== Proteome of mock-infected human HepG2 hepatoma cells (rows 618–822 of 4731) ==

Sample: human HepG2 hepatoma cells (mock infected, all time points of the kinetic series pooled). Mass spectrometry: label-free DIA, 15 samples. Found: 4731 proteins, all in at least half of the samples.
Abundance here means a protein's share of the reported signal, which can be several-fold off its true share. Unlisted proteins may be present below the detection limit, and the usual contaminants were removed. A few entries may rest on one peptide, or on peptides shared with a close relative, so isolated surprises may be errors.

Rank	Gene	Protein name	Share (%)	Detected in
618	RPL23A	Large ribosomal subunit protein uL23	0.026	15/15
619	MT-CO2	Cytochrome c oxidase subunit 2	0.025	15/15
620	VAPB	Vesicle-associated membrane protein-associated protein B/C	0.025	15/15
621	SCARB1	Scavenger receptor class B member 1	0.025	15/15
622	TM9SF2	Transmembrane 9 superfamily member 2	0.025	15/15
623	ATP6V1B2	V-type proton ATPase subunit B, brain isoform	0.025	15/15
624	MCAT	Malonyl-CoA-acyl carrier protein transacylase, mitochondrial	0.025	15/15
625	PSMD2	26S proteasome non-ATPase regulatory subunit 2	0.025	15/15
626	FLNB	Filamin-B	0.025	15/15
627	DDX17	Probable ATP-dependent RNA helicase DDX17	0.025	15/15
628	MRPS26	Small ribosomal subunit protein mS26	0.025	15/15
629	SCFD1	Sec1 family domain-containing protein 1	0.025	15/15
630	NAPA	Alpha-soluble NSF attachment protein	0.025	15/15
631	MRPS6	Small ribosomal subunit protein bS6m	0.025	15/15
632	ADH5	Alcohol dehydrogenase class-3	0.025	15/15
633	SON	Protein SON	0.025	15/15
634	LPCAT1	Lysophosphatidylcholine acyltransferase 1	0.025	13/15
635	PARP1	Poly [ADP-ribose] polymerase 1	0.025	15/15
636	REEP6	Receptor expression-enhancing protein 6	0.025	15/15
637	PSMA6	Proteasome subunit alpha type-6	0.025	15/15
638	AP5Z1	AP-5 complex subunit zeta-1	0.025	15/15
639	P3H1	Prolyl 3-hydroxylase 1	0.024	15/15
640	GNAI2	Guanine nucleotide-binding protein G(i) subunit alpha-2	0.024	15/15
641	SPCS2	Signal peptidase complex subunit 2	0.024	15/15
642	BCLAF1	Bcl-2-associated transcription factor 1	0.024	15/15
643	TIMM50	Mitochondrial import inner membrane translocase subunit TIM50	0.024	15/15
644	SPCS1	Signal peptidase complex subunit 1	0.024	15/15
645	PSMC6	26S proteasome regulatory subunit 10B	0.024	15/15
646	MRPL49	Large ribosomal subunit protein mL49	0.024	15/15
647	MAOA	Amine oxidase [flavin-containing] A	0.024	15/15
648	RPL3	Large ribosomal subunit protein uL3	0.024	15/15
649	SYT2	Synaptotagmin-2	0.024	15/15
650	NUP54	Nucleoporin p54	0.024	15/15
651	DARS1	Aspartate--tRNA ligase, cytoplasmic	0.024	15/15
652	HP	Haptoglobin	0.024	15/15
653	PTPN1	Tyrosine-protein phosphatase non-receptor type 1	0.024	15/15
654	HNRNPH3	Heterogeneous nuclear ribonucleoprotein H3	0.024	15/15
655	MRPL44	Large ribosomal subunit protein mL44	0.024	15/15
656	RPL7A	Large ribosomal subunit protein eL8	0.024	15/15
657	ATAD3A	ATPase family AAA domain-containing protein 3A	0.024	15/15
658	CARS2	Probable cysteine--tRNA ligase, mitochondrial	0.024	15/15
659	FBXO2	F-box only protein 2	0.024	15/15
660	HPD	4-hydroxyphenylpyruvate dioxygenase	0.024	15/15
661	PCBP1	Poly(rC)-binding protein 1	0.024	15/15
662	RPS27L	Ribosomal protein eS27-like	0.024	15/15
663	MMUT	Methylmalonyl-CoA mutase, mitochondrial	0.024	15/15
664	LGALS1	Galectin-1	0.024	15/15
665	DAP3	Small ribosomal subunit protein mS29	0.024	15/15
666	FKBP10	Peptidyl-prolyl cis-trans isomerase FKBP10	0.024	15/15
667	ICE1	Little elongation complex subunit 1	0.024	15/15
668	ASGR1	Asialoglycoprotein receptor 1	0.024	15/15
669	PSMA1	Proteasome subunit alpha type-1	0.024	15/15
670	MRPS7	Small ribosomal subunit protein uS7m	0.024	15/15
671	MRPS18B	Small ribosomal subunit protein mS40	0.024	15/15
672	PYCR2	Pyrroline-5-carboxylate reductase 2	0.024	15/15
673	CYB5R1	NADH-cytochrome b5 reductase 1	0.023	15/15
674	DDX49	Probable ATP-dependent RNA helicase DDX49	0.023	15/15
675	UBA1	Ubiquitin-like modifier-activating enzyme 1	0.023	15/15
676	ADAR	Double-stranded RNA-specific adenosine deaminase	0.023	15/15
677	CYP4F11	Cytochrome P450 4F11	0.023	15/15
678	CDS2	Phosphatidate cytidylyltransferase 2	0.023	15/15
679	NUP93	Nuclear pore complex protein Nup93	0.023	15/15
680	H2BE1		0.023	15/15
681	MCCC1	Methylcrotonoyl-CoA carboxylase subunit alpha, mitochondrial	0.023	15/15
682	RAE1	mRNA export factor RAE1	0.023	15/15
683	RPLP0	Large ribosomal subunit protein uL10	0.023	15/15
684	TBRG4	FAST kinase domain-containing protein 4	0.023	15/15
685	FUCA2	Plasma alpha-L-fucosidase	0.023	15/15
686	CPT2	Carnitine O-palmitoyltransferase 2, mitochondrial	0.023	15/15
687	RCN2	Reticulocalbin-2	0.023	15/15
688	SERPINH1	Serpin H1	0.023	15/15
689	LAMB1	Laminin subunit beta-1	0.023	15/15
690	RRP9	U3 small nucleolar RNA-interacting protein 2	0.023	15/15
691	SNRNP200	U5 small nuclear ribonucleoprotein 200 kDa helicase	0.023	15/15
692	DPM1	Dolichol-phosphate mannosyltransferase subunit 1	0.023	15/15
693	EMC6	ER membrane protein complex subunit 6	0.023	15/15
694	SNRNP40	U5 small nuclear ribonucleoprotein 40 kDa protein	0.023	15/15
695	DDX27	Probable ATP-dependent RNA helicase DDX27	0.023	15/15
696	MTDH	Protein LYRIC	0.023	15/15
697	METTL7B		0.023	15/15
698	RPS9	Small ribosomal subunit protein uS4	0.023	15/15
699	NQO1	NAD(P)H dehydrogenase [quinone] 1	0.023	15/15
700	MRPL14	Large ribosomal subunit protein uL14m	0.023	15/15
701	CCT3	T-complex protein 1 subunit gamma	0.022	15/15
702	CNDP2	Cytosolic non-specific dipeptidase	0.022	15/15
703	TFB1M	Dimethyladenosine transferase 1, mitochondrial	0.022	15/15
704	SLC27A2	Long-chain fatty acid transport protein 2	0.022	15/15
705	ABCD1	ATP-binding cassette sub-family D member 1	0.022	15/15
706	GFM1	Elongation factor G, mitochondrial	0.022	15/15
707	PBXIP1	Pre-B-cell leukemia transcription factor-interacting protein 1	0.022	15/15
708	POLR2A	DNA-directed RNA polymerase II subunit RPB1	0.022	15/15
709	CST3	Cystatin-C	0.022	15/15
710	ARSA	Arylsulfatase A	0.022	15/15
711	TMEM115	Transmembrane protein 115	0.022	15/15
712	MRPL40	Large ribosomal subunit protein mL40	0.022	15/15
713	ABCB1	ATP-dependent translocase ABCB1	0.022	15/15
714	IDH3G	Isocitrate dehydrogenase [NAD] subunit gamma, mitochondrial	0.022	15/15
715	COX7A2	Cytochrome c oxidase subunit 7A2, mitochondrial	0.022	15/15
716	MYO5A	Unconventional myosin-Va	0.022	15/15
717	CFB	Complement factor B	0.022	15/15
718	RETSAT	All-trans-retinol 13,14-reductase	0.022	15/15
719	SEC61A1	Protein transport protein Sec61 subunit alpha isoform 1	0.022	15/15
720	M6PR	Cation-dependent mannose-6-phosphate receptor	0.022	15/15
721	RPS3A	Small ribosomal subunit protein eS1	0.022	15/15
722	MRPL13	Large ribosomal subunit protein uL13m	0.022	15/15
723	LAMTOR3	Ragulator complex protein LAMTOR3	0.022	15/15
724	ARL6IP1	ADP-ribosylation factor-like protein 6-interacting protein 1	0.022	15/15
725	LSM3	U6 snRNA-associated Sm-like protein LSm3	0.022	15/15
726	HSD17B12	Very-long-chain 3-oxoacyl-CoA reductase	0.022	15/15
727	PFAS	Phosphoribosylformylglycinamidine synthase	0.022	15/15
728	AIMP1	Aminoacyl tRNA synthase complex-interacting multifunctional protein 1	0.022	15/15
729	PFN2	Profilin-2	0.022	15/15
730	S100A13	Protein S100-A13	0.022	15/15
731	PSME2	Proteasome activator complex subunit 2	0.022	15/15
732	MIPEP	Mitochondrial intermediate peptidase	0.022	15/15
733	KATNAL2	Katanin p60 ATPase-containing subunit A-like 2	0.022	9/15
734	PIGU	GPI-anchor transamidase component PIGU	0.022	15/15
735	MAN2B1	Lysosomal alpha-mannosidase	0.022	15/15
736	CAPZA2	F-actin-capping protein subunit alpha-2	0.022	15/15
737	RRS1	Ribosome biogenesis regulatory protein homolog	0.022	15/15
738	RPL18A	Large ribosomal subunit protein eL20	0.022	15/15
739	SRSF9	Serine/arginine-rich splicing factor 9	0.022	15/15
740	ARHGDIA	Rho GDP-dissociation inhibitor 1	0.022	15/15
741	LSS	Lanosterol synthase	0.022	15/15
742	RPS19	Small ribosomal subunit protein eS19	0.022	15/15
743	SCAMP2	Secretory carrier-associated membrane protein 2	0.022	15/15
744	PKP2	Plakophilin-2	0.021	15/15
745	TMCO1	Calcium load-activated calcium channel	0.021	15/15
746	SDF2L1	Stromal cell-derived factor 2-like protein 1	0.021	15/15
747	TRIM28	Transcription intermediary factor 1-beta	0.021	15/15
748	RAB2A	Ras-related protein Rab-2A	0.021	15/15
749	CENPV	Centromere protein V	0.021	15/15
750	ALDH1L2	Mitochondrial 10-formyltetrahydrofolate dehydrogenase	0.021	15/15
751	RAB18	Ras-related protein Rab-18	0.021	15/15
752	WDR18	WD repeat-containing protein 18	0.021	15/15
753	HMGA1	High mobility group protein HMG-I/HMG-Y	0.021	15/15
754	EML4	Echinoderm microtubule-associated protein-like 4	0.021	15/15
755	LACTB2	Endoribonuclease LACTB2	0.021	15/15
756	CCT5	T-complex protein 1 subunit epsilon	0.021	15/15
757	NUP62	Nuclear pore glycoprotein p62	0.021	15/15
758	DYNC1H1	Cytoplasmic dynein 1 heavy chain 1	0.021	15/15
759	FASTKD2	FAST kinase domain-containing protein 2, mitochondrial	0.021	15/15
760	EBNA1BP2	Probable rRNA-processing protein EBP2	0.021	15/15
761	NUP88	Nuclear pore complex protein Nup88	0.021	15/15
762	DGAT1	Diacylglycerol O-acyltransferase 1	0.021	15/15
763	RPL6	Large ribosomal subunit protein eL6	0.021	15/15
764	MPST	3-mercaptopyruvate sulfurtransferase	0.021	15/15
765	CISD1	CDGSH iron-sulfur domain-containing protein 1	0.021	15/15
766	BAG2	BAG family molecular chaperone regulator 2	0.021	15/15
767	TMEM41A	Transmembrane protein 41A	0.021	15/15
768	C8orf82	UPF0598 protein C8orf82	0.021	15/15
769	DHX8	ATP-dependent RNA helicase DHX8	0.021	15/15
770	SLC30A1	Proton-coupled zinc antiporter SLC30A1	0.021	15/15
771	PSMB7	Proteasome subunit beta type-7	0.021	15/15
772	CNTNAP4	Contactin-associated protein-like 4	0.021	14/15
773	DHRS7B	Dehydrogenase/reductase SDR family member 7B	0.021	15/15
774	PTCD3	Small ribosomal subunit protein mS39	0.021	15/15
775	TUBB4B	Tubulin beta-4B chain	0.021	13/15
776	SEPTIN2	Septin-2	0.021	15/15
777	PRKAR2A	cAMP-dependent protein kinase type II-alpha regulatory subunit	0.021	15/15
778	STX12	Syntaxin-12	0.021	15/15
779	HMOX2	Heme oxygenase 2	0.021	15/15
780	SCAMP3	Secretory carrier-associated membrane protein 3	0.021	15/15
781	UBTF	Nucleolar transcription factor 1	0.021	15/15
782	RDH11	Retinol dehydrogenase 11	0.021	15/15
783	MRPL37	Large ribosomal subunit protein mL37	0.021	15/15
784	MMAB	Corrinoid adenosyltransferase MMAB	0.021	15/15
785	GET3	ATPase GET3	0.021	15/15
786	PON2	Serum paraoxonase/arylesterase 2	0.021	15/15
787	CTSC	Dipeptidyl peptidase 1	0.021	15/15
788	HSPA4	Heat shock 70 kDa protein 4	0.021	15/15
789	WDR1	WD repeat-containing protein 1	0.021	15/15
790	PRPF8	Pre-mRNA-processing-splicing factor 8	0.021	15/15
791	PARK7	Parkinson disease protein 7	0.021	15/15
792	TOR1AIP1	Torsin-1A-interacting protein 1	0.021	15/15
793	HACD3	Very-long-chain (3R)-3-hydroxyacyl-CoA dehydratase 3	0.021	15/15
794	MECR	Enoyl-[acyl-carrier-protein] reductase, mitochondrial	0.021	15/15
795	NSF	Vesicle-fusing ATPase	0.02	15/15
796	UGT1A1	UDP-glucuronosyltransferase 1A1	0.02	15/15
797	CCAR2	Cell cycle and apoptosis regulator protein 2	0.02	15/15
798	LSM2	U6 snRNA-associated Sm-like protein LSm2	0.02	15/15
799	KPNB1	Importin subunit beta-1	0.02	15/15
800	COPA	Coatomer subunit alpha	0.02	15/15
801	EIF4H	Eukaryotic translation initiation factor 4H	0.02	15/15
802	TCOF1	Treacle protein	0.02	15/15
803	MKKS	Molecular chaperone MKKS	0.02	15/15
804	SNAP23	Synaptosomal-associated protein 23	0.02	15/15
805	EIF4A1	Eukaryotic initiation factor 4A-I	0.02	15/15
806	SAFB	Scaffold attachment factor B1	0.02	15/15
807	NNT	NAD(P) transhydrogenase, mitochondrial	0.02	15/15
808	EARS2	Nondiscriminating glutamyl-tRNA synthetase EARS2, mitochondrial	0.02	15/15
809	CHMP4B	Charged multivesicular body protein 4b	0.02	15/15
810	NPC1	NPC intracellular cholesterol transporter 1	0.02	15/15
811	EEF1G	Elongation factor 1-gamma	0.02	15/15
812	API5	Apoptosis inhibitor 5	0.02	15/15
813	LIPA	Lysosomal acid lipase/cholesteryl ester hydrolase	0.02	15/15
814	MTX1	Metaxin-1	0.02	15/15
815	RAB32	Ras-related protein Rab-32	0.02	15/15
816	SLC1A5	Neutral amino acid transporter B(0)	0.02	15/15
817	DHX15	ATP-dependent RNA helicase DHX15	0.02	15/15
818	NDUFB4	NADH dehydrogenase [ubiquinone] 1 beta subcomplex subunit 4	0.02	15/15
819	CYP2S1	Cytochrome P450 2S1	0.02	14/15
820	TMEM214	Transmembrane protein 214	0.02	15/15
821	BCKDHB	2-oxoisovalerate dehydrogenase subunit beta, mitochondrial	0.02	15/15
822	CAST	Calpastatin	0.02	14/15